Title: Effect of metabolite adjuvants on the proteome of human BE(2)-C neuroblastoma cells

BE(2)-C neuroblastoma cells, conditioned in a physiologic medium modelled on human plasma (HPLM), were treated for one day with or without metabolite adjuvants. The study proposes that these adjuvants raise extracellular vesicle uptake mainly by increasing endocytosis. Whole-cell proteomes were compared by label-free data-independent acquisition.

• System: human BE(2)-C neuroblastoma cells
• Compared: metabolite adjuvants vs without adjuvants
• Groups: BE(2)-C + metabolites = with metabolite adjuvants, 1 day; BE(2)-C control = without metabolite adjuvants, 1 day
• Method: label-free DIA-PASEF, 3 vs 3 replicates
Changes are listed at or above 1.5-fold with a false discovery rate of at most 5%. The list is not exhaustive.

Of 7384 proteins compared, 10 were higher and 6 lower in “BE(2)-C + metabolites” than in “BE(2)-C control”.

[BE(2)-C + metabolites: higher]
• SLC38A2, Sodium-coupled neutral amino acid symporter 2 [1.9×, 3/3 agree, q=0.004]
• NSG1, Neuronal vesicle trafficking-associated protein 1 [1.8×, 3/3 agree, q=0.05]
• FTL, Ferritin light chain [1.6×, 3/3 agree, q=0.02]
• LRRC58, Leucine-rich repeat-containing protein 58 [1.6×, 3/3 agree, q=0.02]
• IGFBP4, Insulin-like growth factor-binding protein 4 [1.6×, 3/3 agree, q=0.03]
• SLC6A6, Sodium- and chloride-dependent taurine transporter [1.6×, 3/3 agree, q=0.02]
• NTMT1, N-terminal Xaa-Pro-Lys N-methyltransferase 1 [1.6×, 3/3 agree, q=0.02]
• UNC5B, Netrin receptor UNC5B [1.5×, 3/3 agree, q=0.05]
• HMGCR, 3-hydroxy-3-methylglutaryl-coenzyme A reductase [1.5×, 3/3 agree, q=0.01]
• ITM2B, Integral membrane protein 2B [1.5×, 3/3 agree, q=0.006]

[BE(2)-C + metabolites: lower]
• SPCS1, Signal peptidase complex subunit 1 [2.5×, 3/3 agree, q=0.02]
• SNRPB, Small nuclear ribonucleoprotein-associated proteins B and B' [2.3×, 3/3 agree, q=0.003]
• DERPC, Decreased expression in renal and prostate cancer protein [2×, 3/3 agree, q=0.003]
• MAT2A, S-adenosylmethionine synthase isoform type-2 [1.7×, 3/3 agree, q=0.003]
• CLN6, Ceroid-lipofuscinosis neuronal protein 6 [1.6×, 3/3 agree, q=0.01]
• GLUL, Glutamine synthetase [1.5×, 3/3 agree, q=0.05]

Sixteen proteins pass the test, 10 higher and 6 lower. Two nutrient transporters rise, the amino acid transporter SLC38A2 and the taurine transporter SLC6A6, along with the sterol-synthesis enzyme HMGCR and ferritin light chain. Methionine adenosyltransferase MAT2A and glutamine synthetase fall; both enzymes are known to respond to the levels of their own metabolites.